**fmnl2a – Formin-like protein 2 isoform X5, Danio rerio [A0A8M3B5D9]**

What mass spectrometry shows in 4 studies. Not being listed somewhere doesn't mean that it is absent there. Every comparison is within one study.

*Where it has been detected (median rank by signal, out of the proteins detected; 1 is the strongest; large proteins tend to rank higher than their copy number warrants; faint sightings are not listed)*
- larva  #3700 of 6000 (1 study)
- atrium  #3500 of 5300 (1 study)
- ventricle  #3500 of 5000 (1 study)
- embryo  #5300 of 7700 (1 study)

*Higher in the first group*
- day 28 (late stationary phase) vs day 4 (early exponential phase) — zebrafish PAC2 embryonic cell line cultured cells — 1.8× (n=3)
- day 18 (early stationary phase) vs day 7 (mid-exponential phase) — zebrafish PAC2 embryonic cell line cultured cells — 1.8× (n=3)